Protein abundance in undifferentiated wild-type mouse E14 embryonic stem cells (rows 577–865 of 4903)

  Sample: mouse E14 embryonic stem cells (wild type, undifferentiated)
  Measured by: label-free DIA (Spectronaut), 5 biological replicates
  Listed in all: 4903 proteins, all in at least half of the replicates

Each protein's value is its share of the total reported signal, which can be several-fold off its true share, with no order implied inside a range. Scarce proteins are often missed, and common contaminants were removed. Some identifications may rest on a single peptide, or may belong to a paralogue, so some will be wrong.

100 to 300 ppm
Aladin (Aaas); ATP-binding cassette sub-family E member 1 (Abce1); ATP-binding cassette sub-family F member 1 (Abcf1); ATP-binding cassette sub-family F member 2 (Abcf2); Apoptotic chromatin condensation inducer in the nucleus (Acin1); ATP-citrate synthase (Acly); Aconitate hydratase, mitochondrial (Aco2); Cytosolic acyl coenzyme A thioester hydrolase (Acot7); Actin-like protein 6A (Actl6a); Actin-related protein 2 (Actr2); Actin-related protein 3 (Actr3); Proteasomal ubiquitin receptor ADRM1 (Adrm1); Aminoacyl tRNA synthase complex-interacting multifunctional protein 2 (Aimp2); Ankyrin-3 (Ank3); Acidic leucine-rich nuclear phosphoprotein 32 family member E (Anp32e); ADP-ribosylation factor 4 (Arf4); Actin-related protein 2/3 complex subunit 3 (Arpc3); cAMP-regulated phosphoprotein 19 (Arpp19); Argininosuccinate synthase (Ass1); Copper transport protein ATOX1 (Atox1); Sodium/potassium-transporting ATPase subunit beta-1 (Atp1b1); ATP synthase F(1) complex subunit epsilon, mitochondrial (Atp5f1e); ATP synthase F(0) complex subunit g, mitochondrial (Atp5mg).
ATP synthase peripheral stalk subunit b, mitochondrial (Atp5pb); ATP synthase peripheral stalk subunit F6, mitochondrial (Atp5pf); V-type proton ATPase subunit B, brain isoform (Atp6v1b2); Serine/threonine-protein kinase ATR (Atr); Ataxin-10 (Atxn10); Ataxin-2-like protein (Atxn2l); Brain acid soluble protein 1 (Basp1); Branched-chain-amino-acid aminotransferase, mitochondrial (Bcat2); Bleomycin hydrolase (Blmh); Ribosome biogenesis protein BRX1 homolog (Brix1); Bystin (Bysl); eIF5-mimic protein 1 (Bzw2); Complement C3 (C3); Calumenin (Calu); F-actin-capping protein subunit alpha-2 (Capza2); F-actin-capping protein subunit beta (Capzb); Chromobox protein homolog 5 (Cbx5); Hsp90 co-chaperone Cdc37 (Cdc37); Cell division control protein 42 homolog (Cdc42); Cell division cycle 5-like protein (Cdc5l); Protein CDV3 (Cdv3); Craniofacial development protein 1 (Cfdp1); Chromodomain-helicase-DNA-binding protein 4 (Chd4).
Anamorsin (Ciapin1); Coatomer subunit gamma-2 (Copg2); Cytochrome c oxidase subunit 6C (Cox6c); Cleavage and polyadenylation specificity factor subunit 6 (Cpsf6); Rootletin (Crocc); Cold shock domain-containing protein E1 (Csde1); Catenin alpha-1 (Ctnna1); Cullin-4B (Cul4b); NADH-cytochrome b5 reductase 3 (Cyb5r3); Acyl-CoA-binding protein (Dbi); ATP-dependent RNA helicase DDX1 (Ddx1); ATP-dependent RNA helicase DDX18 (Ddx18); ATP-dependent RNA helicase DDX19A (Ddx19a); Probable ATP-dependent RNA helicase DDX27 (Ddx27); ATP-dependent RNA helicase DDX3Y (Ddx3y); Probable ATP-dependent RNA helicase DDX6 (Ddx6); Protein DEK (Dek); Exosome complex exonuclease RRP44 (Dis3); H/ACA ribonucleoprotein complex subunit DKC1 (Dkc1); Dihydrolipoyllysine-residue acetyltransferase component of pyruvate dehydrogenase complex, mitochondrial (Dlat); Dihydrolipoyllysine-residue succinyltransferase component of 2-oxoglutarate dehydrogenase complex, mitochondrial (Dlst); DnaJ homolog subfamily A member 2 (Dnaja2); DnaJ homolog subfamily C member 11 (Dnajc11).
DnaJ homolog subfamily C member 7 (Dnajc7); DnaJ homolog subfamily C member 8 (Dnajc8); Developmental pluripotency-associated protein 4 (Dppa4); Developmental pluripotency-associated protein 5A (Dppa5a); Developmentally-regulated GTP-binding protein 1 (Drg1); Thymidylate kinase (Dtymk); Dynein light chain 1, cytoplasmic (Dynll1); Elongation factor 1-alpha 2 (Eef1a2); EH domain-containing protein 1 (Ehd1); Eukaryotic translation initiation factor 1A, X-chromosomal (Eif1ax); Eukaryotic translation initiation factor 2 subunit 3, X-linked (Eif2s3x); Eukaryotic translation initiation factor 3 subunit I (Eif3i); Eukaryotic translation initiation factor 3 subunit J-B (Eif3j2); Eukaryotic translation initiation factor 3 subunit K (Eif3k); Eukaryotic translation initiation factor 4E (Eif4e); Eukaryotic translation initiation factor 4H (Eif4h); Elongin-B (Elob); Endoplasmic reticulum resident protein 29 (Erp29); Steroid hormone receptor ERR2 (Esrrb); Electron transfer flavoprotein subunit alpha, mitochondrial (Etfa); Electron transfer flavoprotein subunit beta (Etfb); RNA-binding protein EWS (Ewsr1); Ezrin (Ezr).
Fatty acid-binding protein, heart (Fabp3); Phenylalanine--tRNA ligase alpha subunit (Farsa); Phenylalanine--tRNA ligase beta subunit (Farsb); F-box only protein 22 (Fbxo22); Flap endonuclease 1 (Fen1); Fumarate hydratase, mitochondrial (Fh); Filamin-B (Flnb); Filamin-C (Flnc); RNA-binding protein FXR2 (Fxr2); Neutral alpha-glucosidase AB (Ganab); H/ACA ribonucleoprotein complex subunit 1 (Gar1); Guanine nucleotide-binding protein G(i) subunit alpha-2 (Gnai2); Guanine nucleotide-binding protein G(I)/G(S)/G(T) subunit beta-2 (Gnb2); Guanine nucleotide-binding protein-like 3 (Gnl3); Glucose-6-phosphate isomerase (Gpi); COP9 signalosome complex subunit 1 (Gps1); GrpE protein homolog 1, mitochondrial (Grpel1); Glutathione reductase, mitochondrial (Gsr); General transcription factor 3C polypeptide 4 (Gtf3c4); GTP-binding protein 4 (Gtpbp4); Histone H2A type 2-C (H2ac20/Hist2h2aa1); Histone H2AX (H2ax); Histone H3.3C (H3-5/H3-3a).
Trifunctional enzyme subunit beta, mitochondrial (Hadhb); Histidine--tRNA ligase, cytoplasmic (Hars1); Histone acetyltransferase type B catalytic subunit (Hat1); Hepatoma-derived growth factor (Hdgf); Lymphocyte-specific helicase (Hells); Hexokinase-2 (Hk2); Hydroxymethylglutaryl-CoA synthase, cytoplasmic (Hmgcs1); Heterogeneous nuclear ribonucleoprotein U-like protein 2 (Hnrnpul2); 3-hydroxyacyl-CoA dehydrogenase type-2 (Hsd17b10); Very-long-chain 3-oxoacyl-CoA reductase (Hsd17b12); Isocitrate dehydrogenase [NADP] cytoplasmic (Idh1); Isocitrate dehydrogenase [NAD] subunit gamma 1, mitochondrial (Idh3g); Interferon-induced transmembrane protein 3 (Ifitm3); Insulin-like growth factor 2 mRNA-binding protein 3 (Igf2bp3); Interleukin enhancer-binding factor 3 (Ilf3); U3 small nucleolar ribonucleoprotein protein IMP3 (Imp3); Inosine-5'-monophosphate dehydrogenase 1 (Impdh1); Importin-4 (Ipo4); Importin-7 (Ipo7); Inositol-3-phosphate synthase 1 (Isyna1); Integrin beta-1 (Itgb1); Jupiter microtubule associated homolog 2 (Jpt2); KH domain-containing, RNA-binding, signal transduction-associated protein 1 (Khdrbs1).
Importin subunit alpha-4 (Kpna3); Leucine--tRNA ligase, cytoplasmic (Lars1); L-lactate dehydrogenase B chain (Ldhb); DNA ligase 1 (Lig1); Protein lin-28 homolog A (Lin28a); Leucine-rich PPR motif-containing protein, mitochondrial (Lrpprc); U6 snRNA-associated Sm-like protein LSm3 (Lsm3); U6 snRNA-associated Sm-like protein LSm6 (Lsm6); Cell growth-regulating nucleolar protein (Lyar); Acyl-protein thioesterase 1 (Lypla1); Lysozyme C-1 (Lyz1); Core histone macro-H2A.1 (Macroh2a1); Mitotic spindle assembly checkpoint protein MAD2A (Mad2l1); Protein mago nashi homolog (Magoh); Microtubule-associated protein 1 light chain 3 beta (Map1lc3b); Mitogen-activated protein kinase 1 (Mapk1); Microtubule-associated protein RP/EB family member 1 (Mapre1); Microtubule-associated protein RP/EB family member 2 (Mapre2); Methionine adenosyltransferase 2 subunit beta (Mat2b); Large ribosomal subunit protein bL12m (Mrpl12); Metastasis-associated protein MTA2 (Mta2); Metastasis-associated protein MTA3 (Mta3); Mitochondrial fission regulator 1-like (Mtfr1l).
Monofunctional C1-tetrahydrofolate synthase, mitochondrial (Mthfd1l); Exosome RNA helicase MTR4 (Mtrex); Myosin light chain 1/3, skeletal muscle isoform (Myl1); N-alpha-acetyltransferase 15, NatA auxiliary subunit (Naa15); Nucleus accumbens-associated protein 1 (Nacc1); RNA cytidine acetyltransferase (Nat10); RNA-binding protein NOB1 (Nob1); 28S rRNA (cytosine-C(5))-methyltransferase (Nop2); Puromycin-sensitive aminopeptidase (Npepps); NSFL1 cofactor p47 (Nsfl1c); Non-structural maintenance of chromosomes element 3 homolog (Nsmce3); NudC domain-containing protein 2 (Nudcd2); Cleavage and polyadenylation specificity factor subunit 5 (Nudt21); Nuclear pore glycoprotein p62 (Nup62); Obscurin-like protein 1 (Obsl1); Obg-like ATPase 1 (Ola1); p21-activated protein kinase-interacting protein 1 (Pak1ip1); Propionyl-CoA carboxylase alpha chain, mitochondrial (Pcca); 28 kDa heat- and acid-stable phosphoprotein (Pdap1); Protein RRP5 homolog (Pdcd11); Programmed cell death protein 5 (Pdcd5); Pescadillo homolog (Pes1); Phosphoribosylformylglycinamidine synthase (Pfas).
Prefoldin subunit 1 (Pfdn1); 6-phosphogluconolactonase (Pgls); Membrane-associated progesterone receptor component 1 (Pgrmc1); Plectin (Plec); Proteolipid protein 2 (Plp2); Suppressor of SWI4 1 homolog (Ppan); Peptidyl-prolyl cis-trans isomerase-like 1 (Ppil1); Protein phosphatase 1G (Ppm1g); Serine/threonine-protein phosphatase PP1-alpha catalytic subunit (Ppp1ca); E3 ubiquitin-protein ligase PPP1R11 (Ppp1r11); Protein phosphatase 1 regulatory subunit 7 (Ppp1r7); Serine/threonine-protein phosphatase 2A 55 kDa regulatory subunit B alpha isoform (Ppp2r2a); Serine/threonine-protein phosphatase 4 regulatory subunit 4 (Ppp4r4); Thioredoxin-dependent peroxide reductase, mitochondrial (Prdx3); Glucosidase 2 subunit beta (Prkcsh); Protein arginine N-methyltransferase 3 (Prmt3); Protein arginine N-methyltransferase 5 (Prmt5); U4/U6 small nuclear ribonucleoprotein Prp4 (Prpf4); Ribose-phosphate pyrophosphokinase 1 (Prps1); Proteasome subunit alpha type-2 (Psma2); Proteasome subunit beta type-1 (Psmb1); Proteasome subunit beta type-4 (Psmb4); Proteasome subunit beta type-7 (Psmb7).
26S proteasome regulatory subunit 4 (Psmc1); 26S proteasome regulatory subunit 6B (Psmc4); 26S proteasome non-ATPase regulatory subunit 1 (Psmd1); 26S proteasome non-ATPase regulatory subunit 2 (Psmd2); 26S proteasome non-ATPase regulatory subunit 3 (Psmd3); 26S proteasome non-ATPase regulatory subunit 4 (Psmd4); 26S proteasome non-ATPase regulatory subunit 5 (Psmd5); 26S proteasome non-ATPase regulatory subunit 6 (Psmd6); 26S proteasome non-ATPase regulatory subunit 8 (Psmd8); Proteasome activator complex subunit 1 (Psme1); Proteasome activator complex subunit 3 (Psme3); Poly(U)-binding-splicing factor PUF60 (Puf60); Ras-related protein Rab-11A (Rab11a); Ras-related protein Rab-5A (Rab5a); UV excision repair protein RAD23 homolog A (Rad23a); Ran GTPase-activating protein 1 (Rangap1); Ras-related protein Rap-1A (Rap1a); Arginine--tRNA ligase, cytoplasmic (Rars1); Replication factor C subunit 4 (Rfc4); Telomere-associated protein RIF1 (Rif1); Ribosome production factor 2 homolog (Rpf2); Ribosomal protein eL22-like 1 (Rpl22l1); Large ribosomal subunit protein uL30-like 1 (Rpl7l1).
Dolichyl-diphosphooligosaccharide--protein glycosyltransferase subunit 1 (Rpn1); Dolichyl-diphosphooligosaccharide--protein glycosyltransferase subunit 2 (Rpn2); Ribonucleoside-diphosphate reductase large subunit (Rrm1); Ribosome biogenesis regulatory protein homolog (Rrs1); Reticulon-4 (Rtn4); Scaffold attachment factor B1 (Safb); Sal-like protein 4 (Sall4); Histone deacetylase complex subunit SAP18 (Sap18); Serine--tRNA ligase, cytoplasmic (Sars1); Succinate dehydrogenase [ubiquinone] flavoprotein subunit, mitochondrial (Sdha); Protein transport protein Sec61 subunit alpha isoform 2 (Sec61a2); Septin-2 (Septin2); Splicing factor 3A subunit 1 (Sf3a1); S-phase kinase-associated protein 1 (Skp1); SWI/SNF complex subunit SMARCC1 (Smarcc1); Staphylococcal nuclease domain-containing protein 1 (Snd1); U2 small nuclear ribonucleoprotein A' (Snrpa1); Small nuclear ribonucleoprotein Sm D1 (Snrpd1); Small nuclear ribonucleoprotein F (Snrpf); Superoxide dismutase [Mn], mitochondrial (Sod2); Sepiapterin reductase (Spr); Serrate RNA effector molecule homolog (Srrt); Translocon-associated protein subunit alpha (Ssr1).
Stomatin-like protein 2, mitochondrial (Stoml2); Dolichyl-diphosphooligosaccharide--protein glycosyltransferase subunit STT3A (Stt3a); Succinate--CoA ligase [ADP/GDP-forming] subunit alpha, mitochondrial (Suclg1); Small ubiquitin-related modifier 1 (Sumo1); Small ubiquitin-related modifier 2 (Sumo2); Transcription elongation factor A protein 1 (Tcea1); Thyroid hormone receptor-associated protein 3 (Thrap3); Mitochondrial import inner membrane translocase subunit Tim8 A (Timm8a1); Transportin-1 (Tnpo1); Mitochondrial import receptor subunit TOM20 homolog (Tomm20); Mitochondrial import receptor subunit TOM40 homolog (Tomm40); Nucleoprotein TPR (Tpr); Heat shock protein 75 kDa, mitochondrial (Trap1); E3 ubiquitin-protein ligase TRIP12 (Trip12); Multifunctional methyltransferase subunit TRM112-like protein (Trmt112); Thioredoxin domain-containing protein 17 (Txndc17); Ubiquitin-conjugating enzyme E2 C (Ube2c); Ubiquitin-conjugating enzyme E2 K (Ube2k); Ubiquitin domain-containing protein UBFD1 (Ubfd1); Nucleolar transcription factor 1 (Ubtf); UBX domain-containing protein 1 (Ubxn1); Ubiquitin carboxyl-terminal hydrolase isozyme L3 (Uchl3); Ubiquitin carboxyl-terminal hydrolase isozyme L5 (Uchl5).
Regulator of nonsense transcripts 1 (Upf1); Uridine phosphorylase 1 (Upp1); Cytochrome b-c1 complex subunit 2, mitochondrial (Uqcrc2); Ubiquitin carboxyl-terminal hydrolase 10 (Usp10); U3 small nucleolar RNA-associated protein 4 homolog (Utp4); Vesicle-associated membrane protein-associated protein A (Vapa); Vesicle-associated membrane protein-associated protein B (Vapb); Vacuolar protein sorting-associated protein 35 (Vps35); WD repeat-containing protein 1 (Wdr1); WD repeat-containing protein 43 (Wdr43); Exportin-1 (Xpo1); X-ray repair cross-complementing protein 6 (Xrcc6); Tyrosine--tRNA ligase, cytoplasmic (Yars1).